# MRPL15 (Large ribosomal subunit protein mL57) in Saccharomyces cerevisiae

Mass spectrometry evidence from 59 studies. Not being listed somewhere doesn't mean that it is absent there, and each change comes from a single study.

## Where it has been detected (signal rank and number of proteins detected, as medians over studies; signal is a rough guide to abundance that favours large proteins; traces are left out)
cultured cells [#1600 of 3600 (46 studies, middle half 1300 to 2200)]
meiotic cells [#1500 of 2600 (1 study)]

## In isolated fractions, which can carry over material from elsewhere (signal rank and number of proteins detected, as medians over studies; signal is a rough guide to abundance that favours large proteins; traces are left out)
cultured cells, nucleus [#480 of 3300 (1 study)]
cultured cells, mitochondria [#450 of 2700 (6 studies, 250 to 640)]
cultured cells, 3,000 g pellet [#560 of 3900 (1 study)]
cultured cells, 1,000 g pellet [#650 of 3900 (1 study)]

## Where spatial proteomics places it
mitochondrion [yeast cells]

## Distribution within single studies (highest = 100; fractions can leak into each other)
fractions of cultured cells: 3,000 g pellet 100, 1,000 g pellet 68, 6,000 g pellet 25

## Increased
Saccharomyces cerevisiae cells; ethanol vs glucose as carbon source, wild type: 1.9x (n=4)

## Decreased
Saccharomyces cerevisiae chemostat cultures at dilution rate 0.2 per hour; nitrogen limitation (C/N 50) vs carbon limitation: 1.4x (n=2)
Saccharomyces cerevisiae cells; 42 °C for 60 min vs 25 °C, wild type: 2.2x (n=3)
diploid SK1 budding yeast cells; 10 h vs 0 h in sporulation medium: 1.8x (n=3)

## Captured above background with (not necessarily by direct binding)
anti-HA pull-downs from Saccharomyces cerevisiae cell lysates; HA-PUB1 WT pull-down vs background control pull-down: 120x (n=5)
anti-HA pull-downs from Saccharomyces cerevisiae cell lysates; HA-PUB1 mutant N pull-down vs background control pull-down: 9.5x (n=5)
TAP-tag purifications from Saccharomyces cerevisiae cells vs total protein extract of Saccharomyces cerevisiae cells; Pat1-TAP pull-down vs total extract: 15x (n=3)
anti-GFP pull-downs from Saccharomyces cerevisiae rho0 cells lacking mitochondrial DNA grown in galactose medium; Hsp78-GFP pull-down vs control pull-down, both in rho0 cells: quantified only in rho0 Hsp78-GFP (n=4)
TAP pull-downs from Saccharomyces cerevisiae BY4741 cells grown in YPD; Prp43-TAP pull-down vs untagged control pull-down: 14x (n=4)
anti-FLAG pull-downs from Saccharomyces cerevisiae cells; FLAG-tagged Jlp2 pull-down vs HA-tagged Jlp2 control: 11x (n=4)